== CELE_Y54G11A.7 – Tetratricopeptide repeat protein 38, Caenorhabditis elegans [Q9XW01] ==

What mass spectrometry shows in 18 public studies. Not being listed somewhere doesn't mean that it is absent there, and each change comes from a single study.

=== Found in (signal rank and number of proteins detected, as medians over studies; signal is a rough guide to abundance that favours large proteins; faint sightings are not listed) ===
- whole worm | no. 920 of 1400 (1 study)
- whole organism | no. 2000 of 4500 (5 studies, 1500 to 2900)
- dauer larva | no. 1800 of 3100 (1 study)
- whole body | no. 2600 of 5100 (4 studies, 1900 to 2900)
- whole animal | no. 2500 of 4700 (4 studies, 960 to 2900)
- young adult | no. 2800 of 5200 (2 studies, 2300 to 3300)

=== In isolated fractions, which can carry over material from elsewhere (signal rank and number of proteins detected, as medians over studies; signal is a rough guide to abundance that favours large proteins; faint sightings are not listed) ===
- whole-animal lysate, insoluble fraction | no. 560 of 2700 (1 study)

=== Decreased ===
- added Sip1 vs no added chaperone — insoluble fraction of lysate from non-synchronized hsp-17 deletion Caenorhabditis elegans heated at 37 °C — 1.7x (n=4)
- 200 µg/mL silica nanoparticles vs water mock control — whole 4-day-old adult Caenorhabditis elegans EG1285 unc-47p::GFP GABAergic reporter worms — 2.7x (n=6)

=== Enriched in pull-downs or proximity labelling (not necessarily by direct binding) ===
- Sip1 pull-down vs pre-immune serum control, at 20 °C — antiserum co-immunoprecipitations from lysate of mixed-stage Caenorhabditis elegans worms — 2.1x (n=3)
- Hsp16.2 pull-down vs pre-immune serum control, at 20 °C — antiserum co-immunoprecipitations from lysate of mixed-stage Caenorhabditis elegans worms — 2.3x (n=3)